# Gallus gallus LOC107056305, DNA-directed RNA polymerase

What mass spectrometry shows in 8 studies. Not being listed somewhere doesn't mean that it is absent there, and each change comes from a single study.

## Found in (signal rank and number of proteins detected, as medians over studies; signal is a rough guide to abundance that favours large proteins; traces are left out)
chondrogenic micromass culture | rank 1200 of 5900 (1 study)
embryonic fibroblasts | rank 1400 of 2300 (1 study)
brain | rank 2500 of 6300 (1 study)
DT40 cells | rank 2400 of 4100 (1 study)
midbrain | rank 3300 of 5800 (1 study)
bursa of Fabricius (Gallus gallus with Reticuloendotheliosis virus) | rank 3400 of 5600 (1 study)
liver | rank 3400 of 5300 (1 study)

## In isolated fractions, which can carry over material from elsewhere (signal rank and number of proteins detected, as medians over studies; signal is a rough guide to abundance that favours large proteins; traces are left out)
DT40 cells, chromatin | rank 400 of 4200 (1 study)

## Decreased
chondrogenic micromass cultures from chicken embryonic limb bud chondroprogenitor cells | day 15 vs day 1 of chondrogenic culture | 2.4× (n=3)
chondrogenic micromass cultures from chicken embryonic limb bud chondroprogenitor cells | day 6 vs day 1 of chondrogenic culture | 1.9× (n=3)

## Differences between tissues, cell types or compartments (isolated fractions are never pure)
Gallus gallus embryo cells | migrasomes (collagen) vs cell body | 1.7× lower (n=3)
Gallus gallus embryo cells | migrasomes (trypsin) vs cell body | 1.6× lower (n=2)